Title: EGM_10385 – NADH dehydrogenase [ubiquinone] 1 beta subcomplex subunit 4 in Macaca fascicularis

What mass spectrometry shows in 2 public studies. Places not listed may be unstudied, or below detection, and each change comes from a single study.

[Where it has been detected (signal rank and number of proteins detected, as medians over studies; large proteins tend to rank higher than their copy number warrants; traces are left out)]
* cerebral cortex; no. 920 of 5300 (1 study)
* liver; no. 880 of 4300 (1 study)
* spinal cord; no. 1500 of 5200 (1 study)